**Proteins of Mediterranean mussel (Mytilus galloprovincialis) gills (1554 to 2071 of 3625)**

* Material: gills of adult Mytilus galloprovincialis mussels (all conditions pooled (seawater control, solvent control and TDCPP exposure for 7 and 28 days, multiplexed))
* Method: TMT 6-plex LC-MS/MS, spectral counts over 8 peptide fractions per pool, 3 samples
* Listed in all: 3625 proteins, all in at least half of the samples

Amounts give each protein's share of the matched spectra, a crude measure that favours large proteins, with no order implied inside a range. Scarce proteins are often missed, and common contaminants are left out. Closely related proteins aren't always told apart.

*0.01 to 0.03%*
A0A0K0PV08 (Nacre apextrin-like protein 1); AM593_00228 (Calcium kinase dependent protein); AM593_01520 (MICOS complex subunit MIC13); AM593_03542 (Uncharacterized protein); AM593_05069 (Apolipoprotein); AM593_05438 (Dynein light chain); AM593_05816 (Uncharacterized protein); AM593_05887 (Apextrin C-terminal domain-containing protein); AM593_09035 (WSC domain-containing protein); AM593_09230 (Catenin alpha-like); catchin (Paramyosin); COI (Cytochrome c oxidase subunit 1).
COII (Cytochrome c oxidase subunit 2); I1VYX6 (Isocitrate dehydrogenase); KYNU (Kynureninase); MGAL_10B000244 (Membrane-associated progesterone receptor component); MGAL_10B000373 (Uncharacterized protein); MGAL_10B000460 (Exportin-1); MGAL_10B000872 (Saccharopine dehydrogenase-like C-terminal domain-containing protein); MGAL_10B001231 (Uncharacterized protein); MGAL_10B001413 (alpha-L-fucosidase); MGAL_10B001469 (Uncharacterized protein); MGAL_10B001516 (COP9 signalosome complex subunit 4); MGAL_10B001544 (Nuclear protein localization protein 4 homolog).
MGAL_10B001588 (La-related protein 4); MGAL_10B001658 (Caspase-3); MGAL_10B001695 (Myeloid leukemia factor 1); MGAL_10B002158 (ADP-ribosylation factor-binding protein GGA); MGAL_10B002165 (Dynein regulatory complex protein 9); MGAL_10B002524 (Histone H2A); MGAL_10B002767 (Uncharacterized protein); MGAL_10B002803 (Uncharacterized protein); MGAL_10B002914 (omega-amidase); MGAL_10B003049 (Methyltransferase FkbM domain-containing protein); MGAL_10B003086 (Nidogen (Entactin)); MGAL_10B003172 (Cyclic nucleotide-binding domain-containing protein).
MGAL_10B003754 (Uncharacterized protein); MGAL_10B003980 (Uncharacterized protein); MGAL_10B004059 (Selenoprotein W-related protein); MGAL_10B004158 (Transcription and mRNA export factor ENY2); MGAL_10B004419 (histidine--tRNA ligase); MGAL_10B004652 (V-type H+-transporting ATPase subunit D); MGAL_10B004793 (CS domain-containing protein); MGAL_10B005038 (Syntenin-1); MGAL_10B005980 (Elongation factor 1 alpha-like protein); MGAL_10B006191 (Ig-like domain-containing protein); MGAL_10B006431 (Cytochrome P450, family 2, subfamily J); MGAL_10B006511 (VWFA domain-containing protein).
MGAL_10B006586 (VWFA domain-containing protein); MGAL_10B006595 (Eukaryotic translation initiation factor 4H); MGAL_10B006791 (Tubulin polymerization-promoting protein family member 3); MGAL_10B006939 (Ras-related protein R-Ras2); MGAL_10B007096 (SEA domain-containing protein); MGAL_10B007397 (P-type Ca(2+) transporter); MGAL_10B007533 (DNA helicase MCM9); MGAL_10B007594 (non-specific serine/threonine protein kinase); MGAL_10B007639 (EF-hand domain-containing protein); MGAL_10B007640 (Cilia- and flagella-associated protein 263); MGAL_10B008034 (Protein kinase domain-containing protein); MGAL_10B008175 (Structural maintenance of chromosomes protein 3).
MGAL_10B008261 (U6 snRNA-associated Sm-like protein LSm6); MGAL_10B008605 (TLDc domain-containing protein); MGAL_10B008950 (Glutathione S-transferase omega); MGAL_10B009087 (glucose-6-phosphate 1-epimerase); MGAL_10B009303 (Copper transport protein ATOX1); MGAL_10B009469 (AP-2 complex subunit mu-1); MGAL_10B009474 (Uncharacterized protein); MGAL_10B009777 (C2HC/C3H-type domain-containing protein); MGAL_10B010197 (BTB domain-containing protein); MGAL_10B010384 (Cleavage and polyadenylation specificity factor subunit 6); MGAL_10B010417 (CAP-Gly domain-containing linker protein 1); MGAL_10B010770 (Cleavage and polyadenylation specificity factor subunit 5).
MGAL_10B010977 (RNA helicase); MGAL_10B011140 (protein kinase C); MGAL_10B011158 (Importin subunit alpha); MGAL_10B011234 (NADH dehydrogenase [ubiquinone] 1 alpha subcomplex subunit 2); MGAL_10B011385 (Tumor necrosis factor ligand superfamily member 10); MGAL_10B011716 (Vitellinogen open beta-sheet domain-containing protein); MGAL_10B012054 (Uncharacterized protein); MGAL_10B012135 (Glycine hydroxymethyltransferase); MGAL_10B012400 (Glycogenin glucosyltransferase); MGAL_10B012556 (Prostaglandin reductase 1); MGAL_10B012719 (PLAT domain-containing protein); MGAL_10B012949 (Acetyl-coenzyme A synthetase).
MGAL_10B013482 (Spermatogenesis-associated protein 17); MGAL_10B013723 (AP-3 complex subunit delta); MGAL_10B013754 (Caspase 7); MGAL_10B014337 (Tetratricopeptide repeat protein 30); MGAL_10B014456 (Iron-binding zinc finger CDGSH type domain-containing protein); MGAL_10B014666 (Hemicentin); MGAL_10B014791 (PERQ amino acid-rich with GYF domain-containing protein); MGAL_10B014862 (VWFD domain-containing protein); MGAL_10B014888 (Importin-5); MGAL_10B014960 (Uncharacterized protein); MGAL_10B015065 (C-type lectin domain-containing protein); MGAL_10B015146 (Uncharacterized protein).
MGAL_10B015396 (TIR domain-containing protein); MGAL_10B015494 (PLAC domain-containing protein); MGAL_10B015729 (RNA-binding protein 39); MGAL_10B016026 (Phosphoribosylaminoimidazolecarboxamide formyltransferase / IMP cyclohydrolase); MGAL_10B016071 (Regulator of chromosome condensation); MGAL_10B016118 (Annexin); MGAL_10B016136 (Parvin); MGAL_10B016236 (VWFA domain-containing protein); MGAL_10B016292 (EF-hand domain-containing protein); MGAL_10B016340 (Cilia- and flagella-associated protein 36); MGAL_10B016429 (Uncharacterized protein); MGAL_10B017190 (Deleted in lung and esophageal cancer protein 1).
MGAL_10B017366 (Amine oxidase); MGAL_10B017474 (Acyl-CoA dehydrogenase family member 10); MGAL_10B017580 (arginine--tRNA ligase); MGAL_10B017750 (Translation initiation factor 1); MGAL_10B018178 (protein kinase C); MGAL_10B018936 (Splicing factor U2AF 35 kDa subunit); MGAL_10B019007 (Cathepsin F); MGAL_10B019110 (VWFA domain-containing protein); MGAL_10B019111 (ADP-ribosylation factor-like protein 8); MGAL_10B019148 (Uncharacterized protein); MGAL_10B019192 (UspA domain-containing protein); MGAL_10B019205 (Cilia- and flagella-associated protein 157).
MGAL_10B019487 (Outer membrane protein insertion porin family); MGAL_10B019605 (EF-hand domain-containing protein); MGAL_10B019749 (Heterogeneous nuclear ribonucleoprotein U-like protein 1); MGAL_10B020285 (Protein N-terminal asparagine amidohydrolase); MGAL_10B020298 (3-methylcrotonyl-CoA carboxylase alpha subunit); MGAL_10B020497 (Steroid 21-hydroxylase); MGAL_10B020581 (VWFA domain-containing protein); MGAL_10B021011 (Fibronectin type-III domain-containing protein); MGAL_10B021019 (Translocon-associated protein subunit beta); MGAL_10B021270 (Splicing factor, arginine/serine-rich 7); MGAL_10B021685 (Uncharacterized protein); MGAL_10B021955 (Lipopolysaccharide-binding protein).
MGAL_10B021956 (Caspase family p20 domain-containing protein); MGAL_10B022156 (Uncharacterized protein); MGAL_10B022490 (Vacuolar protein sorting-associated protein 28 homolog); MGAL_10B022524 (Sperm-tail PG-rich repeat-containing protein 2); MGAL_10B022842 (PDZ domain-containing protein); MGAL_10B022940 (Catalase); MGAL_10B023051 (Ras homolog gene family, member A); MGAL_10B023457 (Signal recognition particle 54 kDa protein); MGAL_10B023572 (Double-stranded RNA-binding protein Staufen); MGAL_10B023675 (60S ribosomal protein L29); MGAL_10B023815 (Metabotropic glutamate receptor 2/3); MGAL_10B023822 (C-type lectin domain family 10 member A).
MGAL_10B024129 (Dynein regulatory complex protein 10); MGAL_10B024221 (Peroxisomal multifunctional enzyme type 2); MGAL_10B024349 (Disease resistance R13L4/SHOC-2-like LRR domain-containing protein); MGAL_10B025022 (Histone H2A); MGAL_10B025044 (BEACH domain-containing protein); MGAL_10B025636 (Tetraspanin); MGAL_10B025671 (Serine/threonine-protein phosphatase 6 regulatory subunit 3); MGAL_10B025853 (Lipocalin/cytosolic fatty-acid binding domain-containing protein); MGAL_10B026016 (Reticulon-like protein); MGAL_10B026078 (Plasminogen); MGAL_10B026919 (Solute carrier family 25 (Mitochondrial oxoglutarate transporter), member 11); MGAL_10B027054 (Protein phosphatase 1 regulatory subunit 12B).
MGAL_10B027421 (Malate dehydrogenase); MGAL_10B027485 (Agmatinase); MGAL_10B027630 (26S proteasome non-ATPase regulatory subunit 14); MGAL_10B027677 (Kinesin-like protein); MGAL_10B027712 (Mannose-1-phosphate guanylyltransferase); MGAL_10B027958 (Protein transport protein SEC61 subunit beta); MGAL_10B028012 (Splicing factor, arginine/serine-rich 2); MGAL_10B028108 (60 kDa SS-A/Ro ribonucleoprotein); MGAL_10B028179 (Aconitate hydratase); MGAL_10B028207 (Lipoxygenase); MGAL_10B028598 (U1 small nuclear ribonucleoprotein C); MGAL_10B028612 (dynamin GTPase).
MGAL_10B028789 (Prostaglandin-H2 D-isomerase / glutathione transferase); MGAL_10B029002 (Major facilitator superfamily (MFS) profile domain-containing protein); MGAL_10B029267 (ubiquitinyl hydrolase 1); MGAL_10B029924 (DNA damage-inducible protein 1); MGAL_10B030335 (Isocitrate dehydrogenase); MGAL_10B030370 (IMP dehydrogenase); MGAL_10B030558 (Neuronal cell adhesion molecule); MGAL_10B030727 (Microsomal glutathione S-transferase 1); MGAL_10B030789 (tRNA (Cytosine34-C5)-methyltransferase); MGAL_10B030824 (Suppressor of G2 allele of SKP1); MGAL_10B030826 (COP9 signalosome complex subunit 2); MGAL_10B030996 (U2-associated protein SR140).
MGAL_10B031184 (proline--tRNA ligase); MGAL_10B031310 (NADH dehydrogenase [ubiquinone] 1 alpha subcomplex subunit 11); MGAL_10B031471 (Septin); MGAL_10B031483 (Caspase family p20 domain-containing protein); MGAL_10B031612 (Uncharacterized protein); MGAL_10B031804 (Uncharacterized protein); MGAL_10B032146 (Cystatin domain-containing protein); MGAL_10B032222 (Regulator of nonsense transcripts 1); MGAL_10B032382 (Importin-5); MGAL_10B032926 (L-fuconate dehydratase); MGAL_10B032976 (Wiskott-Aldrich syndrome protein); MGAL_10B033230 (Cullin 3).
MGAL_10B033314 (Ribose-5-phosphate isomerase); MGAL_10B033360 (Dynein heavy chain, axonemal); MGAL_10B033391 (Ig-like domain-containing protein); MGAL_10B033463 (hydroxyacylglutathione hydrolase); MGAL_10B033604 (Intraflagellar transport protein 56); MGAL_10B034294 (Sec1 family domain-containing protein 1); MGAL_10B034514 (ATPase ASNA1 homolog); MGAL_10B034566 (mitogen-activated protein kinase kinase); MGAL_10B034586 (Maestro heat-like repeat-containing protein family member 1); MGAL_10B034749 (IST1 homolog); MGAL_10B034854 (Thioredoxin 1); MGAL_10B034924 (Doublecortin domain-containing protein).
MGAL_10B035086 (MORN repeat-containing protein 4); MGAL_10B035236 (GABA(A) receptor-associated protein); MGAL_10B035519 (Cilia- and flagella-associated protein 70); MGAL_10B035615 (Acidic leucine-rich nuclear phosphoprotein 32 family member A/C/D); MGAL_10B036126 (Serine-threonine kinase receptor-associated protein); MGAL_10B036341 (Glutathione peroxidase); MGAL_10B036498 (EF-hand domain-containing family member C2); MGAL_10B036835 (Switch-associated protein 70); MGAL_10B037066 (Mitochondrial import inner membrane translocase subunit); MGAL_10B037086 (non-specific serine/threonine protein kinase); MGAL_10B037132 (Ig-like domain-containing protein); MGAL_10B037322 (Terpene utilization protein AtuA).
MGAL_10B037325 (Tetratricopeptide repeat protein 29); MGAL_10B037470 (Proteasome subunit beta); MGAL_10B037902 (Translocon-associated protein subunit alpha); MGAL_10B037915 (Phosphoinositide phospholipase C); MGAL_10B037996 (Uncharacterized protein); MGAL_10B038088 (FK506-binding protein 4/5); MGAL_10B038345 (Uncharacterized protein); MGAL_10B039141 (Heat shock 70 kDa protein 12A); MGAL_10B039474 (Charged multivesicular body protein 1); MGAL_10B039783 (Oligosaccharyltransferase complex subunit gamma); MGAL_10B040041 (small monomeric GTPase); MGAL_10B040147 (Striatin 1/3/4).
MGAL_10B040323 (26S proteasome non-ATPase regulatory subunit 6); MGAL_10B041002 (Uncharacterized protein); MGAL_10B041053 (Ubiquitin-conjugating enzyme E2 I); MGAL_10B042013 (Purine nucleoside phosphorylase); MGAL_10B042037 (Choline/ethanolamine kinase); MGAL_10B042570 (NADH dehydrogenase [ubiquinone] 1 alpha subcomplex subunit 9, mitochondrial); MGAL_10B042933 (Metalloendopeptidase); MGAL_10B042945 (V-type proton ATPase subunit); MGAL_10B043331 (Aldehyde dehydrogenase family 9 member A1); MGAL_10B043420 (IQ motif and ankyrin repeat domain-containing protein); MGAL_10B043478 (non-specific serine/threonine protein kinase); MGAL_10B043663 (V-type proton ATPase subunit C).
MGAL_10B043892 (PH domain-containing protein); MGAL_10B044146 (CXXC motif containing zinc binding protein); MGAL_10B044163 (Uncharacterized protein); MGAL_10B044265 (Uncharacterized protein); MGAL_10B044415 (Uncharacterized protein); MGAL_10B044631 (WD repeat-containing protein 54 beta-propeller domain-containing protein); MGAL_10B044649 (MADS-box transcription enhancer factor 2A); MGAL_10B044806 (Peptidyl-prolyl cis-trans isomerase); MGAL_10B045130 (C2 domain-containing protein); MGAL_10B045262 (Oxysterol-binding protein 1); MGAL_10B045372 (Splicing factor, arginine/serine-rich 7); MGAL_10B045916 (Deubiquitinating enzyme eIF3f).
MGAL_10B045929 (Phospholipase A2); MGAL_10B046424 (26S proteasome regulatory subunit N8); MGAL_10B046561 (B box-type domain-containing protein); MGAL_10B046618 (Uncharacterized protein); MGAL_10B046651 (Uncharacterized protein); MGAL_10B046676 (RNA helicase); MGAL_10B046847 (Integrin alpha 6); MGAL_10B047033 (Tubulin alpha chain); MGAL_10B047361 (Intraflagellar transport protein 20); MGAL_10B047579 (H-type lectin domain-containing protein); MGAL_10B047624 (Guanylate kinase-like domain-containing protein); MGAL_10B047657 (Allograft inflammatory factor 1).
MGAL_10B047844 (Serine/threonine-protein phosphatase 2A regulatory subunit B); MGAL_10B048134 (Ribosomal protein L19); MGAL_10B048721 (NIPSNAP domain-containing protein); MGAL_10B048851 (Rho GTPase-activating protein 17/44); MGAL_10B049730 (Elongin-C); MGAL_10B050456 (Uncharacterized protein); MGAL_10B050541 (Purple acid phosphatase); MGAL_10B050587 (non-specific serine/threonine protein kinase); MGAL_10B050821 (Collagen, type VI, alpha); MGAL_10B050903 (Protein phosphatase inhibitor 2); MGAL_10B051320 (WD40 repeat-containing protein SMU1); MGAL_10B051671 (C-terminal-binding protein 2).
MGAL_10B051708 (Importin subunit alpha); MGAL_10B051738 (Exportin-2); MGAL_10B052415 (Mitochondria-eating protein C-terminal domain-containing protein); MGAL_10B052495 (Uncharacterized protein); MGAL_10B052905 (NADH dehydrogenase [ubiquinone] 1 alpha subcomplex subunit 1); MGAL_10B052973 (PHD finger-like domain-containing protein 5A); MGAL_10B052987 (Uncharacterized protein); MGAL_10B053150 (Uncharacterized protein); MGAL_10B053203 (Uncharacterized protein); MGAL_10B053531 (Eukaryotic translation initiation factor 3 subunit K); MGAL_10B053576 (Charged multivesicular body protein 1); MGAL_10B054120 (Sulfotransferase domain-containing protein).
MGAL_10B054552 (Uncharacterized protein); MGAL_10B054611 (peptidylprolyl isomerase); MGAL_10B054977 (BRO1 domain-containing protein); MGAL_10B055056 (Mitochondrial proton/calcium exchanger protein); MGAL_10B055141 (Delta(3,5)-Delta(2,4)-dienoyl-CoA isomerase, mitochondrial); MGAL_10B055162 (V-type proton ATPase subunit F); MGAL_10B055781 (SHSP domain-containing protein); MGAL_10B056091 (Integrin-linked kinase); MGAL_10B056107 (DUF4200 domain-containing protein); MGAL_10B056251 (26S proteasome non-ATPase regulatory subunit 8); MGAL_10B056265 (Contactin associated protein-like 2); MGAL_10B056366 (Coiled-coil domain-containing protein 72 homolog).
MGAL_10B056390 (Acetyl-CoA acyltransferase 1); MGAL_10B056904 (Sidoreflexin); MGAL_10B057428 (Uncharacterized protein); MGAL_10B057605 (Enolase); MGAL_10B057625 (Calmodulin); MGAL_10B057697 (UspA domain-containing protein); MGAL_10B057750 (EF-hand domain-containing protein); MGAL_10B057887 (WD repeat-containing protein 35); MGAL_10B058072 (cellulase); MGAL_10B058084 (Sulfhydryl light chain); MGAL_10B058189 (Solute carrier family 3 (Neutral and basic amino acid transporter), member 1); MGAL_10B058403 (Syntaxin-7).
MGAL_10B058579 (Uncharacterized protein); MGAL_10B058650 (Uncharacterized protein); MGAL_10B058852 (t-SNARE coiled-coil homology domain-containing protein); MGAL_10B058932 (fumarate hydratase); MGAL_10B059313 (OTU domain-containing protein); MGAL_10B059427 (Uncharacterized protein); MGAL_10B059472 (Vacuolar protein sorting-associated protein 29); MGAL_10B059621 (Methyltransferase type 11 domain-containing protein); MGAL_10B059642 (JmjC domain-containing protein); MGAL_10B059954 (Histone deacetylase 11); MGAL_10B059971 (2-hydroxyacyl-CoA lyase 2); MGAL_10B060138 (Wolfamin).
MGAL_10B060220 (Transglutaminase 1); MGAL_10B060488 (C1q domain-containing protein); MGAL_10B060579 (Secretory carrier-associated membrane protein); MGAL_10B061078 (EGF-like domain-containing protein); MGAL_10B061133 (Isochorismatase-like domain-containing protein); MGAL_10B061204 (Tubulin beta chain); MGAL_10B061442 (DNA damage-binding protein 1); MGAL_10B061948 (Solute carrier family 25 (Mitochondrial dicarboxylate transporter), member 10); MGAL_10B061972 (PH domain-containing protein); MGAL_10B062875 (Tyrosine-protein kinase); MGAL_10B063137 (Centrosomal protein CEP41); MGAL_10B063171 (Dipeptidyl-peptidase III).
MGAL_10B063223 (CD109 antigen); MGAL_10B063718 (3-hydroxyacyl-CoA dehydrogenase); MGAL_10B063802 (Alanine--glyoxylate aminotransferase); MGAL_10B063912 (Heat shock protein 75 kDa, mitochondrial); MGAL_10B064041 (Phosphoribosylaminoimidazole carboxylase / phosphoribosylaminoimidazole-succinocarboxamide synthase); MGAL_10B064059 (RNA-binding protein 25); MGAL_10B064129 (Choline dehydrogenase); MGAL_10B064152 (NADPH-dependent FMN reductase-like domain-containing protein); MGAL_10B064201 (Uncharacterized protein); MGAL_10B064317 (Uncharacterized protein); MGAL_10B064361 (Phosphotransferase); MGAL_10B064534 (Uncharacterized protein).
MGAL_10B064569 (E3 ubiquitin-protein ligase CBL); MGAL_10B064678 (Dynein light chain Tctex-type 1); MGAL_10B065086 (Protein disulfide isomerase family A, member 5); MGAL_10B065478 (protein-serine/threonine phosphatase); MGAL_10B065519 (Beta-arrestin); MGAL_10B065893 (Adenylosuccinate synthase); MGAL_10B066030 (Intraflagellar transport protein 74); MGAL_10B066471 (Short-chain collagen C4-like); MGAL_10B066555 (Calponin-homology (CH) domain-containing protein); MGAL_10B066593 (Proteasomal ubiquitin receptor ADRM1); MGAL_10B066686 (MORN repeat-containing protein 3); MGAL_10B066694 (DNA topoisomerase 2).
MGAL_10B067063 (Glycogen synthase kinase 3 beta); MGAL_10B067331 (Toll-interacting protein); MGAL_10B067473 (Aprataxin and PNK-like factor); MGAL_10B068225 (Non-homologous end-joining factor 1); MGAL_10B068275 (Guanine nucleotide-binding protein subunit alpha-12); MGAL_10B068546 (L-gulonate 3-dehydrogenase); MGAL_10B068660 (methenyltetrahydrofolate cyclohydrolase); MGAL_10B068735 (mRNA export factor); MGAL_10B069098 (Isovaleryl-CoA dehydrogenase, mitochondrial); MGAL_10B069397 (TAR DNA-binding protein 43); MGAL_10B069402 (Pre-mRNA branch site protein p14); MGAL_10B069791 (Uncharacterized protein).
MGAL_10B069891 (Uncharacterized protein); MGAL_10B070312 (Band 7 domain-containing protein); MGAL_10B070319 (Uncharacterized protein); MGAL_10B070611 (Chitin synthase); MGAL_10B070757 (B box-type domain-containing protein); MGAL_10B070863 (Apolipoprotein D); MGAL_10B071008 (Doublecortin domain-containing protein); MGAL_10B071137 (LIM domain-binding protein 3); MGAL_10B071186 (Protein-L-isoaspartate O-methyltransferase); MGAL_10B071212 (Guanine nucleotide-binding protein subunit gamma); MGAL_10B071219 (CCDC81 HU domain-containing protein); MGAL_10B071490 (Oxaloacetate tautomerase FAHD1, mitochondrial).
MGAL_10B071517 (Death domain-containing protein); MGAL_10B071559 (Uncharacterized protein); MGAL_10B071643 (Glutamate carboxypeptidase 2); MGAL_10B071733 (Pre-mRNA-splicing regulator WTAP); MGAL_10B072253 (Uncharacterized protein); MGAL_10B072458 (Hint domain-containing protein); MGAL_10B072487 (N-acyl-aliphatic-L-amino acid amidohydrolase); MGAL_10B072626 (Vesicle-trafficking protein SEC22b); MGAL_10B072691 (La-related protein 1); MGAL_10B072863 (Alanine--glyoxylate aminotransferase 2, mitochondrial); MGAL_10B073087 (Myosin III); MGAL_10B073118 (Glutathione S-transferase 3, mitochondrial).
MGAL_10B073300 (Calmodulin); MGAL_10B073562 (Uncharacterized protein); MGAL_10B073711 (Uncharacterized protein); MGAL_10B074117 (OTU domain-containing protein); MGAL_10B074151 (MIB/HERC2 domain-containing protein); MGAL_10B074220 (Host cell factor); MGAL_10B074245 (Ubiquitin fusion degradation protein 1); MGAL_10B074276 (Bleomycin hydrolase); MGAL_10B074369 (Mitochondrial import receptor subunit TOM40); MGAL_10B075018 (BTB domain-containing protein); MGAL_10B075031 (NADH dehydrogenase [ubiquinone] 1 beta subcomplex subunit 10); MGAL_10B075334 (B box-type domain-containing protein).
MGAL_10B075461 (Transportin-3); MGAL_10B075733 (Uncharacterized protein); MGAL_10B075955 (Doublecortin domain-containing protein); MGAL_10B076107 (Caspase 7); MGAL_10B076141 (Vitellogenin domain-containing protein); MGAL_10B076172 (ubiquitinyl hydrolase 1); MGAL_10B076727 (F-box protein 20); MGAL_10B076737 (Host cell factor); MGAL_10B076882 (Diaphanous 2); MGAL_10B076900 (Cadherin-like beta-sandwich-like domain-containing protein); MGAL_10B076943 (Uncharacterized protein); MGAL_10B077145 (Uncharacterized protein).
MGAL_10B077171 (Mitochondrial import inner membrane translocase subunit); MGAL_10B077175 (Ig-like domain-containing protein); MGAL_10B077303 (Uncharacterized protein); MGAL_10B077379 (EF-hand domain-containing protein); MGAL_10B077536 (Adenylosuccinate synthase); MGAL_10B077702 (Glutathione S-transferase); MGAL_10B078216 (SGNH hydrolase-type esterase domain-containing protein); MGAL_10B078236 (Tubulin-folding cofactor B); MGAL_10B078245 (Upstream activation factor subunit UAF30); MGAL_10B078439 (Inosine triphosphate pyrophosphatase); MGAL_10B078571 (Beta-ureidopropionase); MGAL_10B078642 (Heme-binding protein 2).
MGAL_10B078756 (UspA domain-containing protein); MGAL_10B078904 (Thioredoxin domain-containing protein); MGAL_10B079030 (Uncharacterized protein); MGAL_10B079087 (Serine/threonine-protein phosphatase 6 regulatory ankyrin repeat subunit A); MGAL_10B079140 (Dynein regulatory complex subunit 2); MGAL_10B079211 (Uncharacterized protein); MGAL_10B079231 (Triokinase/FMN cyclase); MGAL_10B079611 (Succinyl-CoA:3-ketoacid-coenzyme A transferase); MGAL_10B079803 (Uroporphyrinogen decarboxylase); MGAL_10B080381 (E2 ubiquitin-conjugating enzyme); MGAL_10B081065 (2'-5'-oligoadenylate synthetase 1 domain-containing protein); MGAL_10B081295 (Uncharacterized protein).
MGAL_10B081307 (Calpain catalytic domain-containing protein); MGAL_10B081786 (peptidylprolyl isomerase); MGAL_10B082027 (Mannosyl-oligosaccharide glucosidase); MGAL_10B082051 (Uncharacterized protein); MGAL_10B082109 (propionyl-CoA carboxylase); MGAL_10B083064 (Protein FAM183A); MGAL_10B083528 (ATP-binding cassette, subfamily A (ABC1), member 1); MGAL_10B083560 (Uncharacterized protein); MGAL_10B084364 (AP-3 complex subunit beta); MGAL_10B084491 (COP9 signalosome complex subunit 7); MGAL_10B084722 (PWWP domain-containing protein); MGAL_10B084857 (Metalloendopeptidase).
MGAL_10B084930 (Uncharacterized protein); MGAL_10B085049 (Single-stranded DNA-binding protein); MGAL_10B085303 (Cytochrome c oxidase copper chaperone); MGAL_10B085461 (Cysteine desulfurase); MGAL_10B085521 (4-hydroxy-2-oxoglutarate aldolase, mitochondrial); MGAL_10B085889 (Aminoacyl tRNA synthase complex-interacting multifunctional protein 1); MGAL_10B085894 (Acetyl-CoA C-acetyltransferase); MGAL_10B086367 (Aminomethyltransferase); MGAL_10B086648 (Uncharacterized protein); MGAL_10B086862 (ER-derived vesicles protein); MGAL_10B086881 (Nuclear pore complex protein Nup153); MGAL_10B087109 (Apextrin C-terminal domain-containing protein).
MGAL_10B087187 (Uncharacterized protein); MGAL_10B087247 (MYND-type domain-containing protein); MGAL_10B087439 (Amidase); MGAL_10B088148 (Synaptobrevin homolog YKT6); MGAL_10B088488 (15-hydroxyprostaglandin dehydrogenase); MGAL_10B088631 (Uncharacterized protein); MGAL_10B089083 (PNPLA domain-containing protein); MGAL_10B089235 (Uncharacterized protein); MGAL_10B089317 (Uncharacterized protein); MGAL_10B089767 (Sterol carrier protein 2); MGAL_10B090154 (MICOS complex subunit MIC10); MGAL_10B090595 (alpha-L-fucosidase).
MGAL_10B090690 (AMP-binding enzyme C-terminal domain-containing protein); MGAL_10B091164 (Nuclear protein MDM1); MGAL_10B091382 (Uncharacterized protein); MGAL_10B091390 (Centriolar protein POC1); MGAL_10B091397 (Trans-1,2-dihydrobenzene-1,2-diol dehydrogenase); MGAL_10B091495 (Eukaryotic translation initiation factor 5); MGAL_10B091545 (DNA-repair protein XRCC4); MGAL_10B091550 (Uncharacterized protein); MGAL_10B091645 (Uncharacterized protein); MGAL_10B091692 (TIR domain-containing protein); MGAL_10B091823 (GMP reductase); MGAL_10B091861 (Protein TFG).
MGAL_10B092094 (BTB/POZ domain-containing protein 16); MGAL_10B092224B (acetate--CoA ligase); MGAL_10B092243A (C-type lectin domain-containing protein); MGAL_10B092275A (Dyskerin-like domain-containing protein); MGAL_10B092277A (Uncharacterized protein); MGAL_10B092306A (Phospholipase A2); MGAL_10B092318 (WD repeat and coiled-coil-containing protein); MGAL_10B092321A (Uncharacterized protein); MGAL_10B092341A (ENTH domain-containing protein); MGAL_10B092367A (TOM1-like protein 2); MGAL_10B092373A (ATP synthase-coupling factor 6, mitochondrial); MGAL_10B092396B (Tyrosine-protein kinase ephrin type A/B receptor-like domain-containing protein).
MGAL_10B092752 (C2H2-type domain-containing protein); MGAL_10B092795 (Type II protein arginine methyltransferase); MGAL_10B093746 (Leucine-rich repeat flightless-interacting protein 2); MGAL_10B093906 (Ubiquitin carboxyl-terminal hydrolase); MGAL_10B094014 (type I protein arginine methyltransferase); MGAL_10B094385 (Transcription elongation factor); MGAL_10B094531 (Blast:Synaptogenesis protein syg-2); MgC1q15 (Putative C1q domain containing protein MgC1q15); U3GM45 (3-hydroxyacyl-CoA dehydrogenase type-2).

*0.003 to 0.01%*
MGAL_10B013785 (Protein FAM136A); MGAL_10B021220 (Glucosamine-6-phosphate isomerase); MGAL_10B077023 (Annexin); MGAL_10B078061 (Uncharacterized protein); MGAL_10B084337 (non-specific serine/threonine protein kinase).